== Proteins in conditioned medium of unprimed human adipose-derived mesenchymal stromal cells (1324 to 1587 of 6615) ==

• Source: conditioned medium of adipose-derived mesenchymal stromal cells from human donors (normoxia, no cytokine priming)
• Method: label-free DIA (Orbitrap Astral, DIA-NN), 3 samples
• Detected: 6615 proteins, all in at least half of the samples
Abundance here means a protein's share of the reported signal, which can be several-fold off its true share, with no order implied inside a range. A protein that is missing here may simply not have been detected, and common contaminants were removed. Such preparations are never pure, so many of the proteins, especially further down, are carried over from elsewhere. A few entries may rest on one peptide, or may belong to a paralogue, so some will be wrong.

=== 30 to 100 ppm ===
• 3-ketoacyl-CoA thiolase, mitochondrial (ACAA2) [known location: mitochondrion]
• Very long-chain specific acyl-CoA dehydrogenase, mitochondrial (ACADVL) [known location: mitochondrion]
• Acetyl-CoA acetyltransferase, mitochondrial (ACAT1) [known location: mitochondrion]
• Acetyl-CoA acetyltransferase, cytosolic (ACAT2) [known location: cytoplasm and cytosol]
• Cytoplasmic aconitate hydratase (ACO1) [known location: cytoplasm and cytosol]
• Long-chain-fatty-acid--CoA ligase 4 (ACSL4) [known location: mitochondrion and peroxisome]
• Aminoacylase-1 (ACY1) [known location: cytoplasm]
• Adenosine deaminase (ADA) [known location: cell membrane and cell junction]
• Proteasomal ubiquitin receptor ADRM1 (ADRM1) [known location: cytoplasm and nucleus]
• Adenylosuccinate lyase (ADSL)
• Protein AHNAK2 (AHNAK2) [known location: nucleus]
• Aminoacyl tRNA synthase complex-interacting multifunctional protein 1 (AIMP1) [known location: nucleus and cytoplasm]
• Adenylate kinase 4, mitochondrial (AK4) [known location: mitochondrion]
• Aldehyde dehydrogenase family 3 member A2 (ALDH3A2) [known location: microsome membrane and endoplasmic reticulum]
• Alpha-aminoadipic semialdehyde dehydrogenase (ALDH7A1) [known location: cytoplasm and cytosol]
• Pancreatic alpha-amylase (AMY2A) [known location: secreted and extracellular space]
• Ankyrin repeat and MYND domain-containing protein 2 (ANKMY2) [known location: cell projection and cilium]
• Acidic leucine-rich nuclear phosphoprotein 32 family member E (ANP32E) [known location: cytoplasm and nucleus]
• Anthrax toxin receptor 1 (ANTXR1) [known location: cell membrane and cell projection]
• AP-1 complex subunit gamma-1 (AP1G1) [known location: Golgi and cytoplasmic vesicle]
• AP-3 complex subunit beta-1 (AP3B1) [known location: cytoplasmic vesicle and clathrin-coated vesicle membrane]
• Arylsulfatase A (ARSA) [known location: endoplasmic reticulum and lysosome]
• Ubiquitin-like modifier-activating enzyme ATG7 (ATG7) [known location: cytoplasm and preautophagosomal structure]
• ATP synthase F(0) complex subunit e, mitochondrial (ATP5ME) [known location: mitochondrion]
• V-type proton ATPase catalytic subunit A (ATP6V1A) [known location: cytoplasm and cytosol]
• Branched-chain-amino-acid aminotransferase, cytosolic (BCAT1) [known location: cytoplasm]
• BRCA2 and CDKN1A-interacting protein (BCCIP) [known location: nucleus and cytoplasm]
• Bromodomain-containing protein 9 (BRD9) [known location: nucleus]
• Biotinidase (BTD) [known location: secreted and extracellular space]
• Mitotic checkpoint protein BUB3 (BUB3) [known location: nucleus and chromosome]
• eIF5-mimic protein 1 (BZW2) [known location: cytoplasm]
• UPF0696 protein C11orf68 (C11orf68)
• Calcium-binding protein 39 (CAB39) [known location: cytoplasm]
• Cysteine--tRNA ligase, cytoplasmic (CARS1) [known location: cytoplasm]
• Catalase (CAT) [known location: peroxisome]
• Cell cycle and apoptosis regulator protein 2 (CCAR2) [known location: nucleus and cytoplasm]
• PAT complex subunit CCDC47 (CCDC47) [known location: endoplasmic reticulum and rough endoplasmic reticulum membrane]
• CD151 antigen (CD151) [known location: cell membrane]
• CD276 antigen (CD276) [known location: membrane]
• Leukocyte surface antigen CD47 (CD47) [known location: cell membrane]
• CD99 antigen (CD99) [known location: membrane]
• Cell surface hyaluronidase CEMIP2 (CEMIP2) [known location: cell membrane]
• Cartilage intermediate layer protein 1 (CILP) [known location: secreted and extracellular space]
• 2',3'-cyclic-nucleotide 3'-phosphodiesterase (CNP) [known location: membrane and melanosome]
• Collagen alpha-2(XI) chain (COL11A2) [known location: secreted and extracellular space]
• Collagen alpha-1(XXI) chain (COL21A1) [known location: secreted and extracellular space]
• Procollagen galactosyltransferase 1 (COLGALT1) [known location: endoplasmic reticulum]
• Catechol O-methyltransferase (COMT) [known location: cytoplasm and cell membrane]
• COP9 signalosome complex subunit 2 (COPS2) [known location: cytoplasm and nucleus]
• COP9 signalosome complex subunit 6 (COPS6) [known location: nucleus and cytoplasm]
• Cytochrome c oxidase subunit 4 isoform 1, mitochondrial (COX4I1) [known location: mitochondrion]
• Cytochrome c oxidase subunit 6C (COX6C) [known location: mitochondrion]
• Carboxypeptidase A4 (CPA4) [known location: secreted]
• Carboxypeptidase N catalytic chain (CPN1) [known location: secreted and extracellular space]
• Crk-like protein (CRKL)
• Chondroitin sulfate proteoglycan 4 (CSPG4) [known location: cell membrane and apical cell membrane]
• Cystathionine gamma-lyase (CTH) [known location: cytoplasm]
• Catenin alpha-1 (CTNNA1) [known location: cytoplasm and cytoskeleton]
• Beta-catenin-like protein 1 (CTNNBL1) [known location: nucleus and cytoplasm]
• Cytoglobin (CYGB) [known location: cytoplasm and nucleus]
• DAZ-associated protein 1 (DAZAP1) [known location: cytoplasm and nucleus]
• Drebrin-like protein (DBNL) [known location: cytoplasm and cytoskeleton]
• Discoidin, CUB and LCCL domain-containing protein 2 (DCBLD2) [known location: membrane]
• Dynactin subunit 1 (DCTN1) [known location: cytoplasm and cytoskeleton]
• DCN1-like protein 1 (DCUN1D1) [known location: nucleus and cytoplasm]
• Putative hydrolase DDAH2 (DDAH2) [known location: cytoplasm and mitochondrion]
• DNA damage-binding protein 2 (DDB2) [known location: nucleus and chromosome]
• Probable ATP-dependent RNA helicase DDX46 (DDX46) [known location: nucleus and cajal body]
• DnaJ homolog subfamily A member 1 (DNAJA1) [known location: membrane and cytoplasm]
• Dynamin-1-like protein (DNM1L) [known location: cytoplasm and cytosol]
• Dipeptidyl peptidase 4 (DPP4) [known location: secreted and cell membrane]
• Protein dpy-30 homolog (DPY30) [known location: nucleus and Golgi]
• Enoyl-CoA hydratase, mitochondrial (ECHS1) [known location: mitochondrion]
• Eukaryotic translation elongation factor 1 epsilon-1 (EEF1E1) [known location: cytoplasm and cytosol]
• Eukaryotic translation initiation factor 3 subunit D (EIF3D) [known location: cytoplasm]
• Eukaryotic translation initiation factor 3 subunit G (EIF3G) [known location: cytoplasm and nucleus]
• Eukaryotic translation initiation factor 3 subunit K (EIF3K) [known location: nucleus and cytoplasm]
• Elongin-B (ELOB) [known location: nucleus]
• Gamma-enolase (ENO2) [known location: cytoplasm and cell membrane]
• Enolase-phosphatase E1 (ENOPH1) [known location: cytoplasm and nucleus]
• Band 4.1-like protein 3 (EPB41L3) [known location: cytoplasm and cytoskeleton]
• Mammalian ependymin-related protein 1 (EPDR1) [known location: lysosome and secreted]
• Endoplasmic reticulum aminopeptidase 1 (ERAP1) [known location: endoplasmic reticulum]
• ERI1 exoribonuclease 3 (ERI3)
• Electron transfer flavoprotein subunit alpha, mitochondrial (ETFA) [known location: mitochondrion]
• Exostosin-like 2 (EXTL2) [known location: endoplasmic reticulum and secreted]
• FAS-associated death domain protein (FADD) [known location: cytoplasm]
• Protein NOXP20 (FAM114A1) [known location: cytoplasm]
• Pseudokinase FAM20A (FAM20A) [known location: secreted and Golgi]
• Extracellular serine/threonine protein kinase FAM20C (FAM20C) [known location: Golgi and secreted]
• Phenylalanine--tRNA ligase alpha subunit (FARSA) [known location: cytoplasm]
• Phenylalanine--tRNA ligase beta subunit (FARSB) [known location: cytoplasm]
• Flap endonuclease 1 (FEN1) [known location: nucleus and nucleolus]
• Four and a half LIM domains protein 2 (FHL2) [known location: cytoplasm and nucleus]
• Peptidyl-prolyl cis-trans isomerase FKBP7 (FKBP7) [known location: endoplasmic reticulum]
• Fibronectin type III domain-containing protein 1 (FNDC1) [known location: secreted]
• Extracellular matrix organizing protein FRAS1 (FRAS1) [known location: cell membrane]
• RNA-binding protein FUS (FUS) [known location: nucleus]
• Frataxin, mitochondrial (FXN) [known location: mitochondrion and cytoplasm]
• Gamma-aminobutyric acid receptor-associated protein-like 1 (GABARAPL1) [known location: cytoplasmic vesicle and autophagosome]
• Golgi-specific brefeldin A-resistance guanine nucleotide exchange factor 1 (GBF1) [known location: Golgi and endoplasmic reticulum]
• ATPase GET3 (GET3) [known location: cytoplasm and endoplasmic reticulum]
• Glutamine--fructose-6-phosphate aminotransferase [isomerizing] 1 (GFPT1)
• GDP-L-fucose synthase (GFUS)
• PDZ domain-containing protein GIPC2 (GIPC2) [known location: cytoplasm]
• Alpha-galactosidase A (GLA) [known location: lysosome]
• Golgi apparatus protein 1 (GLG1) [known location: Golgi and cytoplasm]
• Glutathione peroxidase 1 (GPX1) [known location: cytoplasm and mitochondrion]
• Glycogenin-1 (GYG1) [known location: cytoplasm and nucleus]
• Hepatocyte growth factor (HGF)
• Hepatocyte growth factor-regulated tyrosine kinase substrate (HGS) [known location: cytoplasm and early endosome membrane]
• Heterogeneous nuclear ribonucleoprotein U-like protein 1 (HNRNPUL1) [known location: nucleus]
• Heterochromatin protein 1-binding protein 3 (HP1BP3) [known location: nucleus and chromosome]
• Hippocalcin-like protein 1 (HPCAL1) [known location: membrane]
• Heparan sulfate glucosamine 3-O-sulfotransferase 3A1 (HS3ST3A1) [known location: Golgi]
• Heat shock factor-binding protein 1 (HSBP1) [known location: nucleus]
• Peroxisomal multifunctional enzyme type 2 (HSD17B4) [known location: peroxisome]
• Hsp70-binding protein 1 (HSPBP1)
• Isoamyl acetate-hydrolyzing esterase 1 homolog (IAH1)
• ICOS ligand (ICOSLG) [known location: cell membrane]
• Isocitrate dehydrogenase [NADP], mitochondrial (IDH2) [known location: mitochondrion]
• Insulin-like growth factor 2 (IGF2) [known location: secreted]
• Cation-independent mannose-6-phosphate receptor (IGF2R) [known location: Golgi and endosome membrane]
• Interleukin-1 receptor accessory protein (IL1RAP) [known location: cell membrane and secreted]
• IST1 homolog (IST1) [known location: cytoplasmic vesicle and cytoplasm]
• Integrin alpha-11 (ITGA11) [known location: membrane]
• Inter-alpha-trypsin inhibitor heavy chain H5 (ITIH5) [known location: secreted]
• Inositol 1,4,5-trisphosphate-gated calcium channel ITPR3 (ITPR3) [known location: endoplasmic reticulum and cytoplasmic vesicle]
• KIF-binding protein (KIFBP) [known location: cytoplasm and cytoskeleton]
• Importin subunit alpha-5 (KPNA1) [known location: cytoplasm and nucleus]
• Importin subunit alpha-4 (KPNA3) [known location: cytoplasm and nucleus]
• Low-density lipoprotein receptor (LDLR) [known location: cell membrane and membrane]
• Lysosomal acid lipase/cholesteryl ester hydrolase (LIPA) [known location: lysosome]
• Protein ERGIC-53 (LMAN1) [known location: endoplasmic reticulum and Golgi]
• U6 snRNA-associated Sm-like protein LSm4 (LSM4) [known location: nucleus]
• Leukotriene A-4 hydrolase (LTA4H) [known location: cytoplasm]
• Microtubule-actin cross-linking factor 1, isoforms 1/2/3/4/5 (MACF1) [known location: cytoplasm and cytoskeleton]
• Alpha-mannosidase 2 (MAN2A1) [known location: Golgi]
• Microtubule-associated protein 1 light chain 3 alpha (MAP1LC3A) [known location: cytoplasmic vesicle and autophagosome membrane]
• Mitogen-activated protein kinase kinase kinase kinase 4 (MAP4K4) [known location: cytoplasm]
• Mitogen-activated protein kinase 1 (MAPK1) [known location: cytoplasm and cytoskeleton]
• Methionine--tRNA ligase, cytoplasmic (MARS1) [known location: cytoplasm and cytosol]
• Mapk-regulated corepressor-interacting protein 1 (MCRIP1) [known location: nucleus and cytoplasm]
• Neprilysin (MME) [known location: cell membrane]
• Double-strand break repair protein MRE11 (MRE11) [known location: nucleus and chromosome]
• C-1-tetrahydrofolate synthase, cytoplasmic (MTHFD1) [known location: cytoplasm]
• Myosin light chain kinase, smooth muscle (MYLK) [known location: cytoplasm and cell projection]
• Unconventional myosin-XVIIIa (MYO18A) [known location: Golgi and cytoplasm]
• Unconventional myosin-Id (MYO1D) [known location: cytoplasm and perikaryon]
• Protein NDNF (NDNF) [known location: secreted]
• Neogenin (NEO1) [known location: cell membrane]
• Nucleoplasmin-3 (NPM3) [known location: nucleus and nucleolus]
• Vesicle-fusing ATPase (NSF) [known location: cytoplasm]
• Diphosphoinositol polyphosphate phosphohydrolase 1 (NUDT3) [known location: cytoplasm and nucleus]
• Polyadenylate-binding protein 2 (PABPN1) [known location: nucleus and cytoplasm]
• Platelet-activating factor acetylhydrolase IB subunit alpha1 (PAFAH1B3) [known location: cytoplasm]
• Polyadenylate-binding protein-interacting protein 1 (PAIP1) [known location: cytoplasm]
• Poly(A)-specific ribonuclease PARN (PARN) [known location: nucleus and cytoplasm]
• Beta-parvin (PARVB) [known location: cell junction and focal adhesion]
• Programmed cell death protein 6 (PDCD6) [known location: endoplasmic reticulum and cytoplasmic vesicle]
• Platelet-derived growth factor receptor alpha (PDGFRA) [known location: cell membrane and cell projection]
• Protein disulfide-isomerase A5 (PDIA5) [known location: endoplasmic reticulum]
• Pyridoxal kinase (PDXK) [known location: cytoplasm and cytosol]
• Astrocytic phosphoprotein PEA-15 (PEA15) [known location: cytoplasm]
• Pescadillo homolog (PES1) [known location: nucleus and nucleolus]
• Phosphoribosylformylglycinamidine synthase (PFAS) [known location: cytoplasm]
• Prefoldin subunit 1 (PFDN1)
• 14 kDa phosphohistidine phosphatase (PHPT1) [known location: cytoplasm]
• Phosphatidylinositol-binding clathrin assembly protein (PICALM) [known location: cell membrane and membrane]
• Tissue-type plasminogen activator (PLAT) [known location: secreted and extracellular space]
• Perilipin-2 (PLIN2) [known location: membrane and lipid droplet]
• Proteolipid protein 2 (PLP2) [known location: membrane]
• Mitochondrial-processing peptidase subunit alpha (PMPCA) [known location: mitochondrion]
• Polyribonucleotide nucleotidyltransferase 1, mitochondrial (PNPT1) [known location: cytoplasm and mitochondrion]
• Phosphopantothenate--cysteine ligase (PPCS)
• Peptidyl-prolyl cis-trans isomerase E (PPIE) [known location: nucleus]
• Serine/threonine-protein phosphatase 1 regulatory subunit 10 (PPP1R10) [known location: nucleus and chromosome]
• Protein phosphatase 3 catalytic subunit alpha (PPP3CA) [known location: cytoplasm and cell membrane]
• Calcineurin subunit B type 1 (PPP3R1) [known location: cytoplasm and cytosol]
• Prolyl endopeptidase (PREP) [known location: cytoplasm]
• 5'-AMP-activated protein kinase catalytic subunit alpha-1 (PRKAA1) [known location: cytoplasm and nucleus]
• Protein arginine N-methyltransferase 5 (PRMT5) [known location: cytoplasm and nucleus]
• Pregnancy-specific beta-1-glycoprotein 4 (PSG4) [known location: secreted]
• 26S proteasome non-ATPase regulatory subunit 4 (PSMD4)
• 26S proteasome non-ATPase regulatory subunit 6 (PSMD6)
• Serine/threonine-protein phosphatase 2A activator (PTPA) [known location: cytoplasm and nucleus]
• Putative peptidyl-tRNA hydrolase PTRHD1 (PTRHD1)
• Poly(U)-binding-splicing factor PUF60 (PUF60) [known location: nucleus]
• Transcriptional activator protein Pur-alpha (PURA) [known location: nucleus]
• Apoptosis-associated speck-like protein containing a CARD (PYCARD) [known location: cytoplasm and inflammasome]
• Glycogen phosphorylase, liver form (PYGL) [known location: cytoplasm and cytosol]
• Glutamine--tRNA ligase (QARS1) [known location: cytoplasm and cytosol]
• Nicotinate-nucleotide pyrophosphorylase [carboxylating] (QPRT)
• Ras-related protein Rab-1B (RAB1B) [known location: cytoplasm and membrane]
• E3 SUMO-protein ligase RanBP2 (RANBP2) [known location: nucleus and nuclear pore complex]
• Ran GTPase-activating protein 1 (RANGAP1) [known location: cytoplasm and nucleus]
• RNA-binding protein 39 (RBM39) [known location: nucleus]
• ATP-dependent DNA helicase Q1 (RECQL) [known location: nucleus]
• Regulator of microtubule dynamics protein 1 (RMDN1) [known location: cytoplasm and cytoskeleton]
• E3 ubiquitin-protein ligase RNF213 (RNF213) [known location: cytoplasm and cytosol]
• Ribosomal protein S6 kinase alpha-3 (RPS6KA3) [known location: nucleus and cytoplasm]
• Ras-related protein R-Ras (RRAS) [known location: cell membrane]
• Protein S100-A9 (S100A9) [known location: secreted and cytoplasm]
• SUMO-activating enzyme subunit 1 (SAE1) [known location: nucleus]
• Histone deacetylase complex subunit SAP18 (SAP18) [known location: nucleus and cytoplasm]
• Myotubularin-related protein 13 (SBF2) [known location: cytoplasm and perinuclear region]
• Lysosome membrane protein 2 (SCARB2) [known location: lysosome]
• Secernin-1 (SCRN1) [known location: cytoplasm]
• SCY1-like protein 2 (SCYL2) [known location: cytoplasmic vesicle and clathrin-coated vesicle]
• Protein SEC13 homolog (SEC13) [known location: cytoplasmic vesicle and copii-coated vesicle membrane]
• SEC23-interacting protein (SEC23IP) [known location: cytoplasmic vesicle and copii-coated vesicle membrane]
• Protein transport protein Sec24C (SEC24C) [known location: cytoplasmic vesicle and copii-coated vesicle membrane]
• Selenoprotein M (SELENOM) [known location: cytoplasm and perinuclear region]
• Selenide, water dikinase 1 (SEPHS1) [known location: cell membrane and nucleus]
• Serpin B7 (SERPINB7) [known location: cytoplasm]
• Serpin B9 (SERPINB9) [known location: cytoplasm]
• Splicing factor 3B subunit 6 (SF3B6) [known location: nucleus]
• Small glutamine-rich tetratricopeptide repeat-containing protein alpha (SGTA) [known location: cytoplasm and nucleus]
• SH3 domain-containing protein 19 (SH3D19) [known location: cytoplasm and nucleus]
• Endophilin-A2 (SH3GL1) [known location: cytoplasm and early endosome membrane]
• Signal-induced proliferation-associated protein 1 (SIPA1) [known location: nucleus and cytoplasm]
• Structural maintenance of chromosomes protein 1A (SMC1A) [known location: nucleus and chromosome]
• WD40 repeat-containing protein SMU1 (SMU1) [known location: cytoplasm and nucleus]
• U1 small nuclear ribonucleoprotein 70 kDa (SNRNP70) [known location: nucleus and nucleoplasm]
• Beta-2-syntrophin (SNTB2) [known location: membrane and cytoplasmic vesicle]
• NHP2-like protein 1 (SNU13) [known location: nucleus and nucleolus]
• Superoxide dismutase [Mn], mitochondrial (SOD2) [known location: mitochondrion]
• Sulfide:quinone oxidoreductase, mitochondrial (SQOR) [known location: mitochondrion]
• Serine/arginine-rich splicing factor 9 (SRSF9) [known location: nucleus]
• Single-stranded DNA-binding protein, mitochondrial (SSBP1) [known location: mitochondrion]
• Signal transducer and activator of transcription 1-alpha/beta (STAT1) [known location: cytoplasm and nucleus]
• Metalloreductase STEAP3 (STEAP3) [known location: endosome membrane]
• Serine/threonine-protein kinase 24 (STK24) [known location: cytoplasm and nucleus]
• Stomatin (STOM) [known location: cell membrane and cytoplasm]
• Protein SGT1 homolog (SUGT1) [known location: cytoplasm and nucleus]
• TAR DNA-binding protein 43 (TARDBP) [known location: nucleus and cytoplasm]
• Tubulin-folding cofactor B (TBCB) [known location: cytoplasm and cytoskeleton]
• Transcription elongation regulator 1 (TCERG1) [known location: nucleus]
• Very-long-chain enoyl-CoA reductase (TECR) [known location: endoplasmic reticulum]
• Thimet oligopeptidase (THOP1) [known location: cytoplasm]
• Nucleolysin TIAR (TIAL1) [known location: nucleus and cytoplasm]
• Transmembrane emp24 domain-containing protein 7 (TMED7) [known location: endoplasmic reticulum and Golgi]
• Transmembrane protein 214 (TMEM214) [known location: endoplasmic reticulum]
• Lamina-associated polypeptide 2, isoforms beta/gamma (TMPO) [known location: nucleus and cytoplasm]
• Thioredoxin-related transmembrane protein 1 (TMX1) [known location: endoplasmic reticulum and mitochondrion]
• Target of Myb1 membrane trafficking protein (TOM1) [known location: cytoplasm and endosome membrane]
• Tetraspanin-4 (TSPAN4) [known location: cell membrane]
• Twisted gastrulation protein homolog 1 (TWSG1) [known location: secreted]
• Alpha-taxilin (TXLNA)
• Ubiquitin/ISG15-conjugating enzyme E2 L6 (UBE2L6)
• NEDD8-conjugating enzyme Ubc12 (UBE2M)
• Ubiquitin-like domain-containing CTD phosphatase 1 (UBLCP1) [known location: nucleus]
• Ubiquitin carboxyl-terminal hydrolase isozyme L3 (UCHL3) [known location: cytoplasm]
• Cytochrome b-c1 complex subunit 1, mitochondrial (UQCRC1) [known location: mitochondrion]
• General vesicular transport factor p115 (USO1) [known location: cytoplasm and cytosol]
• Ubiquitin carboxyl-terminal hydrolase 9X (USP9X) [known location: cytoplasm and cytosol]
• Vasodilator-stimulated phosphoprotein (VASP) [known location: cytoplasm and cytoskeleton]
• Vascular endothelial growth factor C (VEGFC) [known location: secreted]
• Vitrin (VIT) [known location: secreted and extracellular space]
• Vacuolar protein sorting-associated protein 11 homolog (VPS11) [known location: endosome and late endosome membrane]
• Vacuolar protein sorting-associated protein 4B (VPS4B) [known location: late endosome membrane]
• WD repeat-containing protein 81 (WDR81) [known location: early endosome membrane and late endosome membrane]
• Zinc finger CCCH-type antiviral protein 1 (ZC3HAV1) [known location: cytoplasm and nucleus]
• Palmitoyltransferase ZDHHC5 (ZDHHC5) [known location: cell membrane and synapse]